Sus scrofa DSG2 Desmoglein 2

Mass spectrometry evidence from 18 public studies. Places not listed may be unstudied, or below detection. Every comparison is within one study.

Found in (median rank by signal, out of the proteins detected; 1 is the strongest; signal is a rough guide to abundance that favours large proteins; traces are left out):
* anterior pituitary cells | no. 360 of 6400 (1 study)
* cecum | no. 280 of 3500 (1 study)
* distal colon | no. 440 of 3200 (1 study)
* stomach pylorus | no. 460 of 3000 (1 study)
* proximal colon | no. 590 of 3500 (1 study)
* bladder urothelium | no. 240 of 490 (1 study)
* pancreatic ductal organoids | no. 1000 of 8300 (1 study)
* duodenum | no. 700 of 3500 (1 study)
* ileum | no. 690 of 3300 (1 study)
* heart | no. 450 of 1400 (1 study)
* jejunum | no. 780 of 3500 (1 study)
* pancreas | no. 1100 of 6500 (2 studies, 960 to 1200)
* endometrium | no. 990 of 5100 (1 study)
* stomach fundus | no. 780 of 2400 (1 study)
* left ventricle | no. 1200 of 5000 (1 study)
* right ventricle | no. 1200 of 5000 (1 study)
* right atrium | no. 1300 of 5200 (1 study)
* left atrium | no. 1400 of 5200 (1 study)
* heart left ventricle | no. 990 of 2400 (2 studies, 890 to 1100)
* heart | no. 1100 of 2400 (1 study)
* IPEC-J2 cells | no. 1200 of 2000 (1 study)
* granulosa cells | no. 2500 of 4300 (1 study)
* lung | no. 3200 of 6100 (1 study)
* lung | no. 2800 of 4600 (1 study)
* liver | no. 3300 of 5600 (1 study)

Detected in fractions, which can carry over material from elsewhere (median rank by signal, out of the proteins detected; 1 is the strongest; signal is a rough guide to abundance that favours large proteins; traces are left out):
* gastric parietal cells, tubulovesicles | no. 670 of 2400 (1 study)